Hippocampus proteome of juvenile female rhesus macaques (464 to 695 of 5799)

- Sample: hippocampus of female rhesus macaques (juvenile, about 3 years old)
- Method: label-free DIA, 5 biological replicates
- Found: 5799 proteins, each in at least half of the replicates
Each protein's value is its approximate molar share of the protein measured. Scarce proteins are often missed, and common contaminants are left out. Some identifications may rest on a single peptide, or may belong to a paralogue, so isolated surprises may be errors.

NDUFA10 (NADH dehydrogenase [ubiquinone] 1 alpha subcomplex subunit 10, mitochondrial): 0.026%; CAND1 (Cullin associated and neddylation dissociated 1): 0.026%; GNG7 (Guanine nucleotide-binding protein subunit gamma): 0.025%; NAPG (Gamma-soluble NSF attachment protein): 0.025%; PSMC6 (26S proteasome regulatory subunit 10B): 0.025%; CSTB (Cystatin-B): 0.025%; A0A1D5Q6M3: 0.025%; NECAP1 (Adaptin ear-binding coat-associated protein 1): 0.025%; A0A1D5Q284: 0.025%; HAPLN2 (Hyaluronan and proteoglycan link protein 2): 0.025%; AP1B1 (AP complex subunit beta): 0.025%; EGK_17154 (Sidoreflexin): 0.025%; ACTR3 (Actin-related protein 3): 0.024%; NDUFA2 (NADH dehydrogenase [ubiquinone] 1 alpha subcomplex subunit 2): 0.024%; CCT7 (T-complex protein 1 subunit eta): 0.024%; F7FVR3: 0.024%; PADI2 (Protein-arginine deiminase): 0.024%; A0A1D5QD62: 0.024%; A0A1D5QFW0: 0.024%; IMMT (MICOS complex subunit MIC60): 0.024%; CLTCL1 (Clathrin heavy chain): 0.024%; VAPA (Vesicle-associated membrane protein-associated protein A): 0.024%; PRAF2 (PRA1 family protein): 0.024%; RAB7A (Ras-related protein Rab-7a): 0.024%.
A0A1D5Q782: 0.024%; IMPA1 (Inositol-1-monophosphatase): 0.024%; CNDP1 (Cytosolic non-specific dipeptidase): 0.024%; CAPZB (F-actin-capping protein subunit beta): 0.024%; PPP1CA (Serine/threonine-protein phosphatase): 0.024%; PHGDH (D-3-phosphoglycerate dehydrogenase): 0.024%; HSPA4 (Heat shock 70 kDa protein 4): 0.023%; GNAQ (Guanine nucleotide-binding protein subunit alpha): 0.023%; F7G580: 0.023%; ADD2 (Adducin 2): 0.023%; F6QN95: 0.023%; A0A1D5QV72: 0.023%; LANCL2 (LanC-like protein 2): 0.023%; CADM4 (Cell adhesion molecule 4): 0.023%; LY6H (Lymphocyte antigen 6H): 0.023%; EGK_13297 (Synaptojanin-1): 0.023%; TPM3 (Tropomyosin alpha-3 chain isoform 4): 0.023%; EGK_13264 (Carbonyl reductase (NADPH)): 0.022%; A0A1D5QTJ0: 0.022%; COX20 (Cytochrome c oxidase assembly protein COX20, mitochondrial): 0.022%, seen in 4 of 5; SEPTIN11 (Septin): 0.022%; EGK_05014 (Low molecular weight phosphotyrosine protein phosphatase): 0.022%; CLEC16A (C-type lectin domain containing 16A): 0.022%; EEF2 (Elongation factor 2): 0.022%.
F7FLE8: 0.022%; NDUFB8 (NADH dehydrogenase [ubiquinone] 1 beta subcomplex subunit 8, mitochondrial): 0.022%; DYNLRB1 (Dynein light chain roadblock): 0.022%; HRSP12 (2-iminobutanoate/2-iminopropanoate deaminase): 0.022%; HAPLN4 (Hyaluronan and proteoglycan link protein 4): 0.022%; NPTX1 (Neuronal pentraxin-1): 0.022%; AHCY (Adenosylhomocysteinase): 0.022%; A0A1D5RB34: 0.021%; EGK_18389 (Acylphosphatase): 0.021%; EPB41L1 (Erythrocyte membrane protein band 4.1 like 1): 0.021%; A0A1D5R1M9 (S-phase kinase-associated protein 1): 0.021%; CADM3 (Cell adhesion molecule 3): 0.021%; ATP6AP1 (ATPase H+ transporting accessory protein 1): 0.021%; A0A1D5QN88: 0.021%; SYNGR3 (Synaptogyrin): 0.021%; CNRIP1 (CB1 cannabinoid receptor-interacting protein 1): 0.021%; USMG5 (Up-regulated during skeletal muscle growth protein 5): 0.021%; MYL6 (Myosin light polypeptide 6): 0.021%; CADPS (Calcium dependent secretion activator): 0.021%; ATP6V1C1 (V-type proton ATPase subunit C): 0.021%; F7EJW4 (NADH dehydrogenase [ubiquinone] iron-sulfur protein 5): 0.021%; HNRNPU (Heterogeneous nuclear ribonucleoprotein U): 0.021%; ADD3 (Gamma-adducin isoform a): 0.021%; EGK_20021 (ADP-ribosylation factor-like protein 3): 0.021%.
MAP6 (Microtubule-associated protein 6 isoform 2): 0.021%; ALDH2 (aldehyde dehydrogenase (NAD(+))): 0.021%; NDRG4 (Protein NDRG4): 0.02%; NAPA (Alpha-soluble NSF attachment protein): 0.02%; ATP6V1D (V-type proton ATPase subunit D): 0.02%; GSTM3 (Glutathione S-transferase): 0.02%; CTTN (Src substrate cortactin): 0.02%; OGDH (2-oxoglutarate dehydrogenase complex component E1): 0.02%; WASF1 (Wiskott-Aldrich syndrome protein family member): 0.02%; F7DV12: 0.02%; PRRT1 (Proline rich transmembrane protein 1): 0.02%; COTL1 (Coactosin-like protein): 0.02%; SV2B (Synaptic vesicle glycoprotein 2B): 0.02%; SFXN3 (Sidoreflexin): 0.019%; ADH5 (S-(hydroxymethyl)glutathione dehydrogenase): 0.019%; DBI (Acyl-CoA-binding protein): 0.019%; ACTR1A (Actin related protein 1A): 0.019%; NCAM2 (Neural cell adhesion molecule 2): 0.019%; A0A1D5QAA8: 0.019%; DPYSL5 (Dihydropyrimidinase-related protein 5): 0.019%; F6RL33 (Ig-like domain-containing protein): 0.019%; F6Y7M3: 0.019%; NEFH (Uncharacterized protein): 0.019%; ABHD10 (Palmitoyl-protein thioesterase ABHD10, mitochondrial): 0.019%.
F6RUX2: 0.019%; MOBP (Myelin associated oligodendrocyte basic protein): 0.019%; CPNE5 (Copine-5): 0.019%; VPS35 (Vacuolar protein sorting-associated protein 35): 0.019%; PLCB1 (1-phosphatidylinositol 4,5-bisphosphate phosphodiesterase): 0.019%; EGK_20210 (Enoyl-CoA hydratase, mitochondrial): 0.019%; PAK1 (non-specific serine/threonine protein kinase): 0.019%; ETFA (Electron transfer flavoprotein subunit alpha): 0.019%; CCT2 (T-complex protein 1 subunit beta): 0.019%; AUH (AU RNA binding methylglutaconyl-CoA hydratase): 0.019%; CCT5 (T-complex protein 1 subunit epsilon): 0.019%; EGK_16308 (Uncharacterized protein): 0.019%; HNRNPH1 (Heteroous nuclear ribonucleoprotein H1): 0.018%; ND3 (NADH-ubiquinone oxidoreductase chain 3): 0.018%; H9Z595: 0.018%; ANXA1 (Annexin): 0.018%; MTCH2 (Mitochondrial carrier homolog 2): 0.018%; SLC4A4 (Anion exchange protein): 0.018%; A0A1D5Q3F5: 0.018%; SLC44A1 (Choline transporter-like protein): 0.018%; GNAI1 (Guanine nucleotide-binding protein G(i) subunit alpha-1): 0.018%; F7HJ40: 0.018%; FLOT1 (Flotillin): 0.018%; TPM1 (Tropomyosin 1): 0.018%.
SIPA1L3 (Signal induced proliferation associated 1 like 3): 0.018%; PIN1 (Peptidyl-prolyl cis-trans isomerase): 0.018%; ERICH3 (Quinone oxidoreductase): 0.018%; NDUFB4 (NADH dehydrogenase [ubiquinone] 1 beta subcomplex subunit 4): 0.018%; ATP2B2 (Calcium-transporting ATPase): 0.018%; LOC720791 (Ribonuclease inhibitor): 0.017%; AKR1D1 (Aldo-keto reductase family 1 member D1): 0.017%; RPLP2 (Large ribosomal subunit protein P2): 0.017%; DBN1 (Drebrin): 0.017%; F7HCD8: 0.017%; PEPD (Xaa-Pro dipeptidase): 0.017%; EGK_01062 (Adenosylhomocysteinase): 0.017%; SYNGAP1 (Ras GTPase-activating protein SynGAP): 0.017%; SLC12A5 (Solute carrier family 12 member 5): 0.017%; F7HGE0: 0.017%; ALDH6A1 (Methylmalonate-semialdehyde/malonate-semialdehyde dehydrogenase [acylating], mitochondrial): 0.017%; HDHD2 (Haloacid dehalogenase-like hydrolase domain-containing protein 2): 0.017%; PGM1 (Phosphoglucomutase 1): 0.017%; EGK_09812 (Basigin): 0.017%; PRKACB (cAMP-dependent protein kinase): 0.017%; F6VS17: 0.017%; NUTF2 (Nuclear transport factor 2): 0.017%; MYLK2 (Myosin light chain kinase 2, skeletal/cardiac muscle): 0.017%; NDUFA11 (NADH dehydrogenase [ubiquinone] 1 alpha subcomplex subunit 11): 0.017%.
PGM2L1 (Glucose 1,6-bisphosphate synthase): 0.017%; A0A1D5QNS3: 0.017%; PDXP (Chronophin): 0.017%; L1CAM (Neural cell adhesion molecule L1): 0.016%; HAGH (Hydroxyacylglutathione hydrolase, mitochondrial): 0.016%; KCTD12 (BTB/POZ domain-containing protein KCTD12): 0.016%; NRCAM (Neuronal cell adhesion molecule): 0.016%; DECR1 (2,4-dienoyl-CoA reductase [(3E)-enoyl-CoA-producing], mitochondrial): 0.016%; ATP8A1 (Phospholipid-transporting ATPase): 0.016%; F7ESL0: 0.016%; A0A1D5QVT4: 0.016%; ACTR2 (Actin-related protein 2): 0.016%; A0A1D5R4A9: 0.016%; A0A1D5Q150: 0.016%; AP2A2 (AP-2 complex subunit alpha): 0.016%; AQP4 (Aquaporin-4): 0.016%; PAFAH1B3 (Platelet-activating factor acetylhydrolase IB subunit alpha1): 0.016%; MTPN (Myotrophin): 0.016%; NDUFA12 (NADH dehydrogenase [ubiquinone] 1 alpha subcomplex subunit 12): 0.016%; FABP5 (Fatty acid binding protein 5): 0.016%; CIAO1 (Probable cytosolic iron-sulfur protein assembly protein CIAO1): 0.016%; I2CYD2: 0.016%; F7HKB4: 0.016%; F6UFR3: 0.016%.
ATP2A2 (Calcium-transporting ATPase): 0.016%; HADHA (Trifunctional enzyme subunit alpha, mitochondrial): 0.016%; HEPACAM (Hepatic and glial cell adhesion molecule): 0.016%; FASN (Fatty acid synthase): 0.016%; MYH10 (Myosin-10): 0.016%; F7HKR1: 0.016%; TNC (Tenascin): 0.016%; ABI2 (Abl interactor 2): 0.016%; EDC4 (Enhancer of mRNA-decapping protein 4): 0.016%; F7GW68: 0.016%; UGP2 (UTP--glucose-1-phosphate uridylyltransferase): 0.016%; A0A1D5QUE7: 0.015%; UBE2M (NEDD8-conjugating enzyme UBC12): 0.015%; A0A1D5QJG0: 0.015%; F6T0E0: 0.015%; SDHA (Succinate dehydrogenase [ubiquinone] flavoprotein subunit, mitochondrial): 0.015%; F6SEH5: 0.015%; DLG2 (Discs large MAGUK scaffold protein 2): 0.015%; GMFB (Glia maturation factor): 0.015%; ND5 (NADH-ubiquinone oxidoreductase chain 5): 0.015%; AKR1B1 (aldose reductase): 0.015%; RPL12 (Large ribosomal subunit protein uL11): 0.015%; AHSA1 (Activator of 90 kDa heat shock protein ATPase homolog 1): 0.015%; CTBP1 (C-terminal-binding protein 1): 0.015%.
SLC6A1 (Transporter): 0.015%; DTD1 (D-aminoacyl-tRNA deacylase): 0.015%; ATP8 (ATP synthase complex subunit 8): 0.015%; F6T9P0: 0.015%; ARL6IP5 (PRA1 family protein): 0.015%; GLRX (Glutaredoxin-1): 0.015%; PALS2 (MAGUK p55 subfamily member 6): 0.015%; GPHN (Gephyrin): 0.015%; LOC106996346 (Small ribosomal subunit protein uS2): 0.015%; TOMM70 (Mitochondrial import receptor subunit TOM70): 0.015%; RPS3 (Small ribosomal subunit protein uS3): 0.015%; SELENBP1 (Methanethiol oxidase): 0.015%; MYL12A (Myosin light chain 12B): 0.015%; MYH9 (Myosin-9): 0.015%; DDX17 (RNA helicase): 0.015%; LRRC57 (Leucine-rich repeat-containing protein 57): 0.015%; PDXK (Pyridoxal kinase): 0.015%; A0A1D5QKU6: 0.015%; A0A1D5R005: 0.015%; F7GWS5: 0.015%; PGLS (6-phosphogluconolactonase): 0.015%; F6XR95: 0.014%; PRRT2 (Proline rich transmembrane protein 2): 0.014%; STX7 (Syntaxin-7): 0.014%.
ARPC5 (Actin-related protein 2/3 complex subunit 5): 0.014%; A0A1D5R8E2: 0.014%; ATP5PF (ATP synthase peripheral stalk subunit F6, mitochondrial): 0.014%; EGK_03108 (NADH dehydrogenase [ubiquinone] 1 alpha subcomplex subunit 6): 0.014%; F7BA07: 0.014%; LOC106996453 (Aldo-keto reductase family 1 member B10): 0.014%; EPN1 (Epsin 1): 0.014%; SNX3 (Sorting nexin-3): 0.014%; CA2 (Carbonic anhydrase): 0.014%; NRGN (Neurogranin): 0.014%; NEGR1 (Neuronal growth regulator 1): 0.014%; A0A1D5RL49: 0.014%; EPB41L2 (Band 4.1-like protein 2 isoform a): 0.014%; PITPNM1 (Membrane-associated phosphatidylinositol transfer protein 1 isoform a): 0.014%; GRIA1 (Glutamate receptor): 0.014%; SAMM50 (SAMM50 sorting and assembly machinery component): 0.014%.